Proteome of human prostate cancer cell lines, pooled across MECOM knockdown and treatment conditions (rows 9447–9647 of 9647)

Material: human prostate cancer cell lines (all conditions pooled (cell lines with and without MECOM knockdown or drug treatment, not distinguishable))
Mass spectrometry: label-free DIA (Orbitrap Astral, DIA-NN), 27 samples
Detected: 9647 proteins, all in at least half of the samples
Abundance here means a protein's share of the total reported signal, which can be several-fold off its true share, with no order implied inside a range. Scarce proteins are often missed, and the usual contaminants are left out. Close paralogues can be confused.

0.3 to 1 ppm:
ABCB9
ACOT2
ALS2CL
ARV1
ASPHD1
BEX5
BFAR
BORA
BORCS7
BRK1
BRSK2
CADM2
CAMK2N2
CARD14
CBLC
CCDC120
CCND3
CCNI
CCSER2
CDKL5
CENPW
CHAC1
CPEB3
DCDC2
DEDD
DENND3
DISC1
DOCK3
DYRK2
E2F2
EFNA4
EPHA3
ESRRG
FAM124A
FBXL16
FLVCR2
FOXD2
FSIP1
FZD5
GAS6
GIN1
GIPC3
GLI2
GPR155
GXYLT2
HECW2
HEXD
HTRA1
INVS
JDP2
JOSD2
KAZN
KCTD7
KIAA0232
KIF24
KLF12
KLHDC9
KLHL21
LBHD1
LRRC24
LRRC8C
LTBP3
MAGED4
MAP7D2
MAPK8IP1
MBNL3
MDM2
MEIOC
METTL6
NIPA2
NIPAL2
NKD2
NOL4
NPR1
NPTXR
P4HA3
PABPC5
PCNX1
PCSK6
PGBD1
PHLDA3
PLAGL2
PLCG2
PLEKHA2
PLEKHN1
PPARGC1B
PRKX
PRR15
PRRX2
PTPN21
RELT
REX1BD
RIMKLA
RNF111
RNF135
ROBO3
SBK1
SCML1
SLC22A23
SLC23A2
SLC25A18
SLC47A1
SLC50A1
SLC6A15
SLFN12
SOBP
SOX5
SPATA7
STARD13
STAT5A
STYK1
STYXL1
SULT1A3/SULT1A4
SYDE2
SYN1
TAF4B
TBC1D19
TCEAL5
TCF4
THAP7
THRB
TM2D1
TMEM127
TMEM38A
TMEM59L
TMEM79
TOX2
TRIM44
TRIM9
TRMT44
TRPV4
TSHZ1
TSPAN13
TTLL5
TTPA
TYRO3
UBE2W
USP2
USP27X
USP45
USPL1
VSIG10
WBP1L
WDR5B
WSB2
ZFYVE28
ZKSCAN3
ZMYND10
ZNF212
ZNF251
ZNF273
ZNF28
ZNF300
ZNF337
ZNF391
ZNF543
ZNF567
ZNF572
ZNF600
ZNF613
ZNF71
ZNF721
ZNF726
ZNF766
ZNF776
ZNF98
ZSCAN20
ZSCAN5A

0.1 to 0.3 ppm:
AMY1B/AMY1C/AMY1A/…
ASB13
CELSR3
DNAJC28
DUSP16
DYNC1I1
ELK4
FBXW7
GTDC1
IRF9
ITGA7
JAKMIP1
KLHL17
KLHL29
METTL22
MNS1
NEK11
ODF2L
RYK
SALL2
SWT1
TMEM125
TULP4
TXLNGY
UNC5B
ZFP2
ZNF180
ZNF304
ZNF34
ZNF354B
ZNF436
ZNF468
ZNF565